Title: Protein content of untreated human HCCLM3 hepatocellular carcinoma cells (1 to 446 of 6254)

HCCLM3 is a highly metastatic human hepatocellular carcinoma cell line. Here untreated cells grown in standard serum-containing medium were lysed whole, digested with trypsin and measured by label-free data-independent acquisition, quantified against a spectral library built from liver cancer cell lines and tumours.

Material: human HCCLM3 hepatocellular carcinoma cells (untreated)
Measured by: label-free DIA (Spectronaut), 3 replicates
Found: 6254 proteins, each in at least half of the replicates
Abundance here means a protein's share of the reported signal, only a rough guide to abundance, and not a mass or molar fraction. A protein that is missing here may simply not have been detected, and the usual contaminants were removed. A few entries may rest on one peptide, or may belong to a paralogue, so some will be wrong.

Actin, cytoplasmic 1 (ACTB): 7.1%; Glyceraldehyde-3-phosphate dehydrogenase (GAPDH): 2.1%; Pyruvate kinase PKM (PKM): 1.5%; Annexin A2 (ANXA2): 1.4%; Beta-actin-like protein 2 (ACTBL2): 1.3%; Histone H4 (H4C1): 1.3%; Tubulin alpha-1B chain (TUBA1B): 1.3%; Elongation factor 1-alpha 1 (EEF1A1): 1.3%; Keratin, type II cytoskeletal 8 (KRT8): 1.2%; Histone H2B type 1-K (H2BC12/H2BC12L/H2BC5/…): 1.2%; Prothymosin alpha (PTMA): 1.1%; Aldo-keto reductase family 1 member B10 (AKR1B10): 0.95%; Heat shock protein HSP 90-beta (HSP90AB1): 0.95%; Glucose-6-phosphate 1-dehydrogenase (G6PD): 0.8%; Histone H2A type 1-B/E (H2AC4/H2AC25/H2AC6): 0.65%; Phosphoglycerate kinase 1 (PGK1): 0.65%; Transketolase (TKT): 0.61%; Tubulin beta-4B chain (TUBB4B): 0.59%; Nicotinamide phosphoribosyltransferase (NAMPT): 0.53%; Alpha-enolase (ENO1): 0.46%.
60 kDa heat shock protein, mitochondrial (HSPD1): 0.45%; L-lactate dehydrogenase B chain (LDHB): 0.43%; Aldehyde dehydrogenase 1A1 (ALDH1A1): 0.43%; Protein S100-A4 (S100A4): 0.39%; Heterogeneous nuclear ribonucleoprotein K (HNRNPK): 0.36%; Heat shock 70 kDa protein 1A (HSPA1A/HSPA1B): 0.36%; Triosephosphate isomerase (TPI1): 0.36%; Liver carboxylesterase 1 (CES1): 0.35%; Nucleoside diphosphate kinase B (NME2): 0.34%; Endoplasmin (HSP90B1): 0.34%; Heterogeneous nuclear ribonucleoproteins A2/B1 (HNRNPA2B1): 0.33%; Heat shock cognate 71 kDa protein (HSPA8): 0.33%; Transaldolase (TALDO1): 0.32%; Keratin, type I cytoskeletal 19 (KRT19): 0.32%; Malate dehydrogenase, mitochondrial (MDH2): 0.31%; Fructose-bisphosphate aldolase A (ALDOA): 0.31%; UDP-glucose 6-dehydrogenase (UGDH): 0.31%; Prelamin-A/C (LMNA): 0.31%; Annexin A5 (ANXA5): 0.3%; Heat shock protein beta-1 (HSPB1): 0.29%.
Tubulin beta chain (TUBB): 0.29%; GTP-binding nuclear protein Ran (RAN): 0.29%; L-lactate dehydrogenase A chain (LDHA): 0.28%; 14-3-3 protein theta (YWHAQ): 0.28%; 6-phosphogluconate dehydrogenase, decarboxylating (PGD): 0.28%; 14-3-3 protein zeta/delta (YWHAZ): 0.27%; ADP/ATP translocase 3 (SLC25A6): 0.27%; ADP/ATP translocase 2 (SLC25A5): 0.27%; Protein disulfide-isomerase (P4HB): 0.26%; Keratin, type I cytoskeletal 18 (KRT18): 0.26%; 10 kDa heat shock protein, mitochondrial (HSPE1): 0.25%; Heat shock-related 70 kDa protein 2 (HSPA2): 0.25%; Alpha-actinin-1 (ACTN1): 0.25%; Peroxiredoxin-1 (PRDX1): 0.24%; Heat shock protein HSP 90-alpha (HSP90AA1): 0.24%; Protein S100-A10 (S100A10): 0.22%; Pre-mRNA-processing-splicing factor 8 (PRPF8): 0.22%; ATP synthase F(1) complex subunit alpha, mitochondrial (ATP5F1A): 0.22%; Actin, cytoplasmic 2 (ACTG1): 0.22%; Aldo-keto reductase family 1 member C1 (AKR1C1): 0.22%.
Filamin-A (FLNA): 0.21%; Protein-glutamine gamma-glutamyltransferase 2 (TGM2): 0.21%; Cofilin-1 (CFL1): 0.21%; Putative heat shock protein HSP 90-beta 2 (HSP90AB2P): 0.21%; Heterogeneous nuclear ribonucleoproteins C1/C2 (HNRNPC): 0.21%; Profilin-1 (PFN1): 0.21%; E3 ubiquitin-protein ligase TRIM4 (TRIM4): 0.21%; E3 ubiquitin-protein ligase CBL-B (CBLB): 0.2%; Tropomyosin alpha-3 chain (TPM3): 0.2%; Tubulin beta-2A chain (TUBB2A): 0.2%; Annexin A1 (ANXA1): 0.2%; Aldehyde dehydrogenase, dimeric NADP-preferring (ALDH3A1): 0.2%; Katanin p60 ATPase-containing subunit A-like 2 (KATNAL2): 0.2%; Aldo-keto reductase family 1 member B1 (AKR1B1): 0.19%; 14-3-3 protein epsilon (YWHAE): 0.19%; Eukaryotic initiation factor 4A-I (EIF4A1): 0.19%; Endoplasmic reticulum chaperone BiP (HSPA5): 0.19%; Heterogeneous nuclear ribonucleoprotein U (HNRNPU): 0.19%; Plectin (PLEC): 0.18%; T-complex protein 1 subunit gamma (CCT3): 0.18%.
General transcription factor 3C polypeptide 4 (GTF3C4): 0.18%; Small ribosomal subunit protein uS13 (RPS18): 0.18%; Elongation factor 1-gamma (EEF1G): 0.17%; Transitional endoplasmic reticulum ATPase (VCP): 0.17%; Elongation factor 2 (EEF2): 0.17%; ATP synthase F(1) complex subunit beta, mitochondrial (ATP5F1B): 0.17%; Nucleolin (NCL): 0.17%; Macrophage migration inhibitory factor (MIF): 0.16%; Radixin (RDX): 0.16%; Interferon-induced protein with tetratricopeptide repeats 3 (IFIT3): 0.16%; Aspartyl/asparaginyl beta-hydroxylase (ASPH): 0.16%; Small ribosomal subunit protein uS7 (RPS5): 0.16%; Prostaglandin reductase 1 (PTGR1): 0.15%; Glutathione reductase, mitochondrial (GSR): 0.15%; Nucleosome assembly protein 1-like 1 (NAP1L1): 0.15%; Thioredoxin-dependent peroxide reductase, mitochondrial (PRDX3): 0.15%; Large ribosomal subunit protein eL14 (RPL14): 0.14%; Microsomal glutathione S-transferase 1 (MGST1): 0.14%; Peroxiredoxin-6 (PRDX6): 0.14%; Small ribosomal subunit protein uS3 (RPS3): 0.14%.
Filamin-C (FLNC): 0.14%; Solute carrier family 25 member 3 (SLC25A3): 0.14%; Large ribosomal subunit protein eL6 (RPL6): 0.14%; Thioredoxin (TXN): 0.14%; Glucose-6-phosphate isomerase (GPI): 0.13%; Clathrin heavy chain 1 (CLTC): 0.13%; Filamin-B (FLNB): 0.13%; Alpha-actinin-4 (ACTN4): 0.13%; Ras-related protein Rab-1B (RAB1B): 0.13%; Large ribosomal subunit protein uL11 (RPL12): 0.13%; Elongation factor 1-delta (EEF1D): 0.13%; 14-3-3 protein beta/alpha (YWHAB): 0.13%; Tubulin alpha-1C chain (TUBA1C): 0.12%; Elongation factor Tu, mitochondrial (TUFM): 0.12%; Large ribosomal subunit protein uL15 (RPL27A): 0.12%; Large ribosomal subunit protein eL22 (RPL22): 0.12%; Thioredoxin reductase 1, cytoplasmic (TXNRD1): 0.12%; Calreticulin (CALR): 0.12%; Peptidyl-prolyl cis-trans isomerase A (PPIA): 0.12%; Large ribosomal subunit protein eL29 (RPL29): 0.12%.
DNA-dependent protein kinase catalytic subunit (PRKDC): 0.12%; Large ribosomal subunit protein eL18 (RPL18): 0.12%; Large ribosomal subunit protein eL30 (RPL30): 0.12%; Myosin light chain 6B (MYL6B): 0.12%; Fibrous sheath-interacting protein 2 (FSIP2): 0.12%; Galectin-1 (LGALS1): 0.12%; Cathepsin B (CTSB): 0.12%; Small ribosomal subunit protein eS8 (RPS8): 0.12%; Citrate synthase, mitochondrial (CS): 0.11%; Prohibitin 1 (PHB1): 0.11%; Cytoskeleton-associated protein 4 (CKAP4): 0.11%; Small ribosomal subunit protein RACK1 (RACK1): 0.11%; Protein SET (SET): 0.11%; T-complex protein 1 subunit beta (CCT2): 0.11%; Caveolin-1 (CAV1): 0.11%; Hepatocyte growth factor receptor (MET): 0.11%; Sarcoplasmic/endoplasmic reticulum calcium ATPase 2 (ATP2A2): 0.1%; Stress-70 protein, mitochondrial (HSPA9): 0.1%; Small nuclear ribonucleoprotein Sm D3 (SNRPD3): 0.1%; Small ribosomal subunit protein uS2 (RPSA): 0.1%.
Histone H2B type 1-J (H2BC11/H2BC17/H2BC3/…): 0.1%; Ubiquitin-like modifier-activating enzyme 1 (UBA1): 0.1%; Peptidyl-prolyl cis-trans isomerase B (PPIB): 0.1%; Moesin (MSN): 0.1%; Small ribosomal subunit protein uS5 (RPS2): 0.1%; Protein disulfide-isomerase A3 (PDIA3): 0.1%; Non-selective voltage-gated ion channel VDAC1 (VDAC1): 0.099%; Heterogeneous nuclear ribonucleoprotein A1 (HNRNPA1): 0.099%; T-complex protein 1 subunit zeta-2 (CCT6B): 0.098%; Large ribosomal subunit protein uL4 (RPL4): 0.098%; Interleukin enhancer-binding factor 2 (ILF2): 0.098%; Small ribosomal subunit protein eS4, X isoform (RPS4X): 0.098%; Large ribosomal subunit protein uL10 (RPLP0): 0.097%; Myosin-9 (MYH9): 0.097%; Plastin-3 (PLS3): 0.096%; Destrin (DSTN): 0.096%; Glycogen phosphorylase, brain form (PYGB): 0.096%; ADP-ribosylation factor 1 (ARF1): 0.095%; Spliceosome RNA helicase DDX39B (DDX39B): 0.094%; Large ribosomal subunit protein uL5 (RPL11): 0.093%.
Glycogen phosphorylase, muscle form (PYGM): 0.093%; Dolichyl-diphosphooligosaccharide--protein glycosyltransferase 48 kDa subunit (DDOST): 0.093%; Large ribosomal subunit protein uL14 (RPL23): 0.093%; Bifunctional methylenetetrahydrofolate dehydrogenase/cyclohydrolase, mitochondrial (MTHFD2): 0.092%; Histone H3-7 (H3-7): 0.092%; Probable ATP-dependent RNA helicase DDX17 (DDX17): 0.09%; Histone H1.4 (H1-4): 0.089%; Heterogeneous nuclear ribonucleoprotein D0 (HNRNPD): 0.089%; Reticulon-4 (RTN4): 0.088%; Polyadenylate-binding protein 1 (PABPC1): 0.085%; Small ribosomal subunit protein uS8 (RPS15A): 0.085%; Large ribosomal subunit protein eL8 (RPL7A): 0.085%; Small ribosomal subunit protein uS11 (RPS14): 0.084%; Small ribosomal subunit protein eS19 (RPS19): 0.084%; Fatty acid synthase (FASN): 0.083%; T-complex protein 1 subunit theta (CCT8): 0.083%; Scm-like with four MBT domains protein 1 (SFMBT1): 0.083%; Small ribosomal subunit protein eS25 (RPS25): 0.083%; Ubiquitin carboxyl-terminal hydrolase isozyme L1 (UCHL1): 0.082%; Ras-related protein Rab-7a (RAB7A): 0.082%.
Epoxide hydrolase 1 (EPHX1): 0.081%; Protein S100-P (S100P): 0.08%; Small ribosomal subunit protein uS15 (RPS13): 0.079%; Eukaryotic translation initiation factor 6 (EIF6): 0.078%; Nascent polypeptide-associated complex subunit alpha, muscle-specific form (NACA): 0.078%; Adipocyte plasma membrane-associated protein (APMAP): 0.078%; Dolichyl-diphosphooligosaccharide--protein glycosyltransferase subunit 1 (RPN1): 0.077%; Proliferating cell nuclear antigen (PCNA): 0.077%; Large ribosomal subunit protein eL27 (RPL27): 0.076%; T-complex protein 1 subunit delta (CCT4): 0.076%; Cytochrome b-c1 complex subunit 1, mitochondrial (UQCRC1): 0.075%; Aldehyde dehydrogenase, mitochondrial (ALDH2): 0.075%; Large ribosomal subunit protein P2 (RPLP2): 0.075%; Acidic leucine-rich nuclear phosphoprotein 32 family member A (ANP32A): 0.075%; Large ribosomal subunit protein eL36 (RPL36): 0.074%; Staphylococcal nuclease domain-containing protein 1 (SND1): 0.074%; Signal peptide peptidase (HM13): 0.074%; Neutral alpha-glucosidase AB (GANAB): 0.074%; Elongation factor 1-beta (EEF1B2): 0.074%; Cathepsin D (CTSD): 0.074%.
Prohibitin-2 (PHB2): 0.073%; Glutamate--cysteine ligase regulatory subunit (GCLM): 0.073%; PRA1 family protein 3 (ARL6IP5): 0.073%; Protein S100-A11 (S100A11): 0.073%; Hepatoma-derived growth factor (HDGF): 0.073%; 14-3-3 protein gamma (YWHAG): 0.073%; ATP-dependent RNA helicase A (DHX9): 0.072%; Complement component 1 Q subcomponent-binding protein, mitochondrial (C1QBP): 0.072%; Ras-related protein Rab-2A (RAB2A): 0.072%; T-complex protein 1 subunit alpha (TCP1): 0.072%; Y-box-binding protein 1 (YBX1): 0.071%; Annexin A4 (ANXA4): 0.071%; Ubiquitin-ribosomal protein eS31 fusion protein (RPS27A): 0.071%; Histone H1.5 (H1-5): 0.071%; Testin (TES): 0.071%; Chloride intracellular channel protein 1 (CLIC1): 0.07%; C-Jun-amino-terminal kinase-interacting protein 3 (MAPK8IP3): 0.07%; Claudin-4 (CLDN4/CLDN3/CLDN9/…): 0.07%; Prostaglandin E synthase 3 (PTGES3): 0.07%; Tropomyosin alpha-4 chain (TPM4): 0.069%.
Myosin regulatory light chain 12B (MYL12B/MYL12A): 0.069%; Ras-related protein Rab-11A (RAB11A): 0.069%; Large ribosomal subunit protein uL22 (RPL17): 0.069%; Transforming protein RhoA (RHOA): 0.069%; CD44 antigen (CD44): 0.068%; Calmodulin-1 (CALM1/CALM2/CALM3): 0.068%; Oxysterol-binding protein-related protein 7 (OSBPL7): 0.068%; X-ray repair cross-complementing protein 5 (XRCC5): 0.067%; Protein disulfide-isomerase A4 (PDIA4): 0.067%; Cullin-associated NEDD8-dissociated protein 1 (CAND1): 0.066%; Spectrin beta chain, non-erythrocytic 1 (SPTBN1): 0.066%; Rho GDP-dissociation inhibitor 1 (ARHGDIA): 0.066%; Phosphoglycerate mutase 1 (PGAM1): 0.066%; Leucine-rich repeat-containing protein 59 (LRRC59): 0.066%; Interleukin enhancer-binding factor 3 (ILF3): 0.065%; Poly(rC)-binding protein 2 (PCBP2): 0.065%; Glutamate dehydrogenase 1, mitochondrial (GLUD1): 0.064%; X-ray repair cross-complementing protein 6 (XRCC6): 0.064%; Small ribosomal subunit protein uS4 (RPS9): 0.064%; Nucleosome assembly protein 1-like 4 (NAP1L4): 0.064%.
Synaptic vesicle membrane protein VAT-1 homolog (VAT1): 0.063%; Guanine nucleotide-binding protein G(I)/G(S)/G(T) subunit beta-2 (GNB2): 0.063%; WD repeat-containing protein 1 (WDR1): 0.063%; Myosin-14 (MYH14): 0.062%; Histone H2A.Z (H2AZ1/H2AZ2): 0.062%; Vinculin (VCL): 0.062%; Cadherin EGF LAG seven-pass G-type receptor 2 (CELSR2): 0.061%; Ras-related C3 botulinum toxin substrate 1 (RAC1): 0.061%; Isocitrate dehydrogenase [NADP] cytoplasmic (IDH1): 0.061%; Adenosylhomocysteinase (AHCY): 0.061%; Membrane-associated progesterone receptor component 1 (PGRMC1): 0.06%; Polypyrimidine tract-binding protein 1 (PTBP1): 0.06%; Derlin-1 (DERL1): 0.06%; Small ribosomal subunit protein uS9 (RPS16): 0.059%; DNA replication licensing factor MCM3 (MCM3): 0.059%; Delta(3,5)-Delta(2,4)-dienoyl-CoA isomerase, mitochondrial (ECH1): 0.059%; Large ribosomal subunit protein uL18 (RPL5): 0.059%; Probable ATP-dependent RNA helicase DDX5 (DDX5): 0.059%; Large ribosomal subunit protein uL24 (RPL26): 0.059%; Small ribosomal subunit protein eS1 (RPS3A): 0.059%.
Hsc70-interacting protein (ST13): 0.058%; Adenylyl cyclase-associated protein 1 (CAP1): 0.058%; Multifunctional procollagen lysine hydroxylase and glycosyltransferase LH3 (PLOD3): 0.058%; Serine/arginine-rich splicing factor 3 (SRSF3): 0.058%; Actin-related protein 2/3 complex subunit 4 (ARPC4): 0.057%; Rab GDP dissociation inhibitor beta (GDI2): 0.057%; Eukaryotic translation initiation factor 5A-1 (EIF5A): 0.057%; Serine hydroxymethyltransferase, mitochondrial (SHMT2): 0.056%; Probable ATP-dependent RNA helicase DDX49 (DDX49): 0.056%; UDP-glucuronosyltransferase 1A10 (UGT1A10): 0.056%; Dolichyl-diphosphooligosaccharide--protein glycosyltransferase subunit DAD1 (DAD1): 0.056%; Phosphatidylethanolamine-binding protein 1 (PEBP1): 0.056%; Non-selective voltage-gated ion channel VDAC2 (VDAC2): 0.056%; Dihydrolipoyl dehydrogenase, mitochondrial (DLD): 0.056%; RuvB-like 2 (RUVBL2): 0.055%; Tubulin alpha-4A chain (TUBA4A): 0.055%; Caveolae-associated protein 1 (CAVIN1): 0.055%; Septin-9 (SEPTIN9): 0.055%; Intercellular adhesion molecule 1 (ICAM1): 0.055%; Carbonyl reductase [NADPH] 1 (CBR1): 0.054%.
Coronin-1C (CORO1C): 0.054%; Nucleophosmin (NPM1): 0.054%; RNA 2'-O-methyltransferase FBLL1 (FBLL1): 0.054%; Ectonucleoside triphosphate diphosphohydrolase 8 (ENTPD8): 0.053%; Clathrin heavy chain 2 (CLTCL1): 0.053%; Heterogeneous nuclear ribonucleoprotein M (HNRNPM): 0.053%; Heterogeneous nuclear ribonucleoprotein A3 (HNRNPA3): 0.053%; Fermitin family homolog 3 (FERMT3): 0.053%; Guanine nucleotide-binding protein G(i) subunit alpha-2 (GNAI2): 0.053%; rRNA 2'-O-methyltransferase fibrillarin (FBL): 0.052%; Serpin H1 (SERPINH1): 0.052%; Heterogeneous nuclear ribonucleoprotein R (HNRNPR): 0.052%; Aldehyde dehydrogenase family 3 member B1 (ALDH3B1): 0.052%; Small ribosomal subunit protein eS17 (RPS17): 0.052%; Rho guanine nucleotide exchange factor 11 (ARHGEF11): 0.052%; Large ribosomal subunit protein eL13 (RPL13): 0.052%; Actin-related protein 3 (ACTR3): 0.052%; Electron transfer flavoprotein subunit beta (ETFB): 0.051%; Calnexin (CANX): 0.051%; Calpain-2 catalytic subunit (CAPN2): 0.051%.
Glucosidase 2 subunit beta (PRKCSH): 0.051%; Calumenin (CALU): 0.051%; Large ribosomal subunit protein eL24 (RPL24): 0.05%; Aldo-keto reductase family 1 member C3 (AKR1C3): 0.05%; Glutathione S-transferase P (GSTP1): 0.05%; POTE ankyrin domain family member J (POTEJ): 0.05%; Importin subunit beta-1 (KPNB1): 0.049%; Myosin light polypeptide 6 (MYL6): 0.049%; Proteasome subunit alpha type-1 (PSMA1): 0.049%; Bifunctional purine biosynthesis protein ATIC (ATIC): 0.049%; Prosaposin (PSAP): 0.049%; Serine/threonine-protein phosphatase PP1-gamma catalytic subunit (PPP1CC): 0.049%; EH domain-containing protein 3 (EHD3): 0.049%; Transcription intermediary factor 1-beta (TRIM28): 0.049%; Small nuclear ribonucleoprotein Sm D2 (SNRPD2): 0.049%; Cytosolic non-specific dipeptidase (CNDP2): 0.049%; Inosine-5'-monophosphate dehydrogenase 2 (IMPDH2): 0.049%; Peptidyl-prolyl cis-trans isomerase FKBP4 (FKBP4): 0.048%; T-complex protein 1 subunit epsilon (CCT5): 0.048%; Tubulin beta-8 chain (TUBB8): 0.048%.
Pyruvate dehydrogenase E1 component subunit alpha, somatic form, mitochondrial (PDHA1): 0.048%; Rho-related GTP-binding protein RhoC (RHOC): 0.048%; Proteolipid protein 2 (PLP2): 0.048%; Mitochondrial import receptor subunit TOM22 homolog (TOMM22): 0.048%; Histone-binding protein RBBP4 (RBBP4): 0.047%; Large ribosomal subunit protein uL30 (RPL7): 0.047%; Histone deacetylase 1 (HDAC1): 0.047%; Aldehyde dehydrogenase family 3 member A2 (ALDH3A2): 0.047%; RNA-binding protein FUS (FUS): 0.046%; Synaptophysin-like protein 1 (SYPL1): 0.046%; Elongin-B (ELOB): 0.046%; Mitotic checkpoint protein BUB3 (BUB3): 0.046%; Small ribosomal subunit protein eS7 (RPS7): 0.046%; Tropomyosin beta chain (TPM2): 0.046%; CYFIP-related Rac1 interactor B (CYRIB): 0.046%; Splicing factor U2AF 35 kDa subunit (U2AF1): 0.046%; Serine/threonine-protein kinase WNK2 (WNK2): 0.046%; Histone H1.2 (H1-2): 0.046%; Large ribosomal subunit protein uL6 (RPL9): 0.045%; 3-hydroxyisobutyrate dehydrogenase, mitochondrial (HIBADH): 0.045%.
Proliferation-associated protein 2G4 (PA2G4): 0.045%; Titin (TTN): 0.045%; Large ribosomal subunit protein uL23 (RPL23A): 0.045%; Procollagen galactosyltransferase 1 (COLGALT1): 0.045%; Bifunctional phosphoribosylaminoimidazole carboxylase/phosphoribosylaminoimidazole succinocarboxamide synthetase (PAICS): 0.044%; Hypoxanthine-guanine phosphoribosyltransferase (HPRT1): 0.044%; Glutamine--fructose-6-phosphate aminotransferase [isomerizing] 2 (GFPT2): 0.044%; Long-chain-fatty-acid--CoA ligase 4 (ACSL4): 0.044%; Translocon-associated protein subunit alpha (SSR1): 0.044%; High mobility group protein B1 (HMGB1): 0.044%; Exportin-2 (CSE1L): 0.044%; T-complex protein 1 subunit eta (CCT7): 0.043%; Splicing factor 3B subunit 3 (SF3B3): 0.043%; Poly(rC)-binding protein 3 (PCBP3): 0.043%; ADP-ribosylation factor 4 (ARF4): 0.043%; Heat shock protein 75 kDa, mitochondrial (TRAP1): 0.043%; NAD(P)H-hydrate epimerase (NAXE): 0.043%; Cytochrome c oxidase subunit 2 (MT-CO2): 0.043%; Heterogeneous nuclear ribonucleoprotein H (HNRNPH1): 0.043%; Serine/arginine-rich splicing factor 1 (SRSF1): 0.042%.
Ribonuclease inhibitor (RNH1): 0.042%; Annexin A10 (ANXA10): 0.042%; Apoptosis-inducing factor 1, mitochondrial (AIFM1): 0.042%; Eukaryotic initiation factor 4A-III (EIF4A3): 0.042%; Spindle assembly abnormal protein 6 homolog (SASS6): 0.042%; T-complex protein 1 subunit zeta (CCT6A): 0.042%; Glycine--tRNA ligase (GARS1): 0.042%; Aspartate--tRNA ligase, cytoplasmic (DARS1): 0.042%; Dynamin-2 (DNM2): 0.042%; Peroxiredoxin-5, mitochondrial (PRDX5): 0.042%; Clathrin light chain A (CLTA): 0.041%; Fatty acid CoA ligase Acsl3 (ACSL3): 0.041%; Translocon-associated protein subunit delta (SSR4): 0.041%; ATP-dependent 6-phosphofructokinase, platelet type (PFKP): 0.041%; Ezrin (EZR): 0.041%; 3-hydroxyacyl-CoA dehydrogenase type-2 (HSD17B10): 0.041%; Sodium/potassium-transporting ATPase subunit alpha-1 (ATP1A1): 0.041%; Ras-related protein Rap-1b (RAP1B): 0.041%; Huntingtin (HTT): 0.041%; Neutral amino acid transporter B(0) (SLC1A5): 0.041%.
ATP-dependent RNA helicase DDX3X (DDX3X): 0.041%; Flap endonuclease 1 (FEN1): 0.041%; Dolichol-phosphate mannosyltransferase subunit 1 (DPM1): 0.041%; Proteasome subunit alpha type-7 (PSMA7): 0.04%; Peroxiredoxin-2 (PRDX2): 0.04%; Serine/arginine-rich splicing factor 9 (SRSF9): 0.04%; F-actin-capping protein subunit alpha-1 (CAPZA1): 0.04%; Glutamine--fructose-6-phosphate aminotransferase [isomerizing] 1 (GFPT1): 0.04%; Ubiquitin-conjugating enzyme E2 variant 1 (UBE2V1): 0.04%; Splicing factor, proline- and glutamine-rich (SFPQ): 0.04%; Serine/threonine-protein phosphatase PGAM5, mitochondrial (PGAM5): 0.04%; Serum paraoxonase/arylesterase 2 (PON2): 0.04%; Membrane-bound acylglycerophosphatidylinositol O-acyltransferase MBOAT7 (MBOAT7): 0.04%; Stress-induced-phosphoprotein 1 (STIP1): 0.04%; Large ribosomal subunit protein uL13 (RPL13A): 0.04%; Pre-mRNA-processing factor 19 (PRPF19): 0.039%; Transferrin receptor protein 1 (TFRC): 0.039%; Thioredoxin domain-containing protein 5 (TXNDC5): 0.039%; Large ribosomal subunit protein uL1 (RPL10A): 0.039%; TBC1 domain family member 13 (TBC1D13): 0.039%.
Glycerol-3-phosphate dehydrogenase, mitochondrial (GPD2): 0.039%; Dolichyl-diphosphooligosaccharide--protein glycosyltransferase subunit 2 (RPN2): 0.039%; Lamina-associated polypeptide 2, isoform alpha (TMPO): 0.039%; Malate dehydrogenase, cytoplasmic (MDH1): 0.038%; Voltage-gated monoatomic cation channel TMEM109 (TMEM109): 0.038%; Elongation factor 1-alpha 2 (EEF1A2): 0.038%; Heterogeneous nuclear ribonucleoprotein Q (SYNCRIP): 0.038%; Small ribosomal subunit protein uS10 (RPS20): 0.038%; Copine-1 (CPNE1): 0.038%; RuvB-like 1 (RUVBL1): 0.038%; Proteasomal ubiquitin receptor ADRM1 (ADRM1): 0.038%; Nucleoside diphosphate kinase A (NME1): 0.038%; Polyadenylate-binding protein 2 (PABPN1): 0.038%; Actin-related protein 2/3 complex subunit 5 (ARPC5): 0.038%; Transcriptional activator protein Pur-alpha (PURA): 0.038%; Small nuclear ribonucleoprotein-associated proteins B and B' (SNRPB/SNRPN): 0.037%; 26S proteasome regulatory subunit 7 (PSMC2): 0.037%; Farnesyl pyrophosphate synthase (FDPS): 0.037%; Large ribosomal subunit protein eL31 (RPL31): 0.037%; 26S proteasome non-ATPase regulatory subunit 11 (PSMD11): 0.037%.
ATP synthase F(0) complex subunit g, mitochondrial (ATP5MG): 0.037%; Leucine-rich PPR motif-containing protein, mitochondrial (LRPPRC): 0.037%; Large ribosomal subunit protein eL15 (RPL15): 0.037%; NADPH--cytochrome P450 reductase (POR): 0.037%; Malectin (MLEC): 0.037%; Actin-related protein 2 (ACTR2): 0.036%; Caveolin-2 (CAV2): 0.036%; ELAV-like protein 1 (ELAVL1): 0.036%; Large ribosomal subunit protein uL2 (RPL8): 0.036%; Serine/arginine-rich splicing factor 2 (SRSF2): 0.036%; Splicing factor U2AF 65 kDa subunit (U2AF2): 0.036%; DNA replication licensing factor MCM7 (MCM7): 0.036%; C-1-tetrahydrofolate synthase, cytoplasmic (MTHFD1): 0.036%; Calpain-5 (CAPN5): 0.036%; THO complex subunit 2 (THOC2): 0.036%; Heat shock 70 kDa protein 4 (HSPA4): 0.036%; Isoleucine--tRNA ligase, cytoplasmic (IARS1): 0.036%; Actin-related protein 2/3 complex subunit 1B (ARPC1B): 0.035%; Protein transport protein Sec61 subunit beta (SEC61B): 0.035%; Enoyl-CoA hydratase, mitochondrial (ECHS1): 0.035%.
Heterogeneous nuclear ribonucleoprotein U-like protein 2 (HNRNPUL2): 0.035%; Glutathione S-transferase omega-1 (GSTO1): 0.035%; Myristoylated alanine-rich C-kinase substrate (MARCKS): 0.035%; High mobility group protein B3 (HMGB3): 0.035%; AP-2 complex subunit beta (AP2B1): 0.035%; Bifunctional glutamate/proline--tRNA ligase (EPRS1): 0.035%.

Besides cytoskeletal and glycolytic proteins, the oxidative pentose phosphate pathway is well represented near the top (G6PD, PGD, TKT, TALDO1), along with AKR1B10, an aldo-keto reductase often raised in liver cancer. Epithelial keratins KRT8 and KRT19 rank high, and the liver enzyme CES1 is also prominent.